# Candida albicans RPL2 Large ribosomal subunit protein uL2

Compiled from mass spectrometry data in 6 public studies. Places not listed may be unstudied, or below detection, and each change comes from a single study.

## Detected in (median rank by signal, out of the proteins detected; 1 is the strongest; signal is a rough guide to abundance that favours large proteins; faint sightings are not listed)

cultured cells	no. 83 of 3600 (3 studies, 43 to 97)
bone marrow-derived macrophages (Mus musculus with Candida albicans)	no. 280 of 9300 (1 study)

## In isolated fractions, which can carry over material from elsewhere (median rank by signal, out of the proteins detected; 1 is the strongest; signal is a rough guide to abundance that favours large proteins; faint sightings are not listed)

biofilm, extracellular vesicles	no. 110 of 400 (1 study)
cultured cells, mitochondria	no. 360 of 2000 (1 study)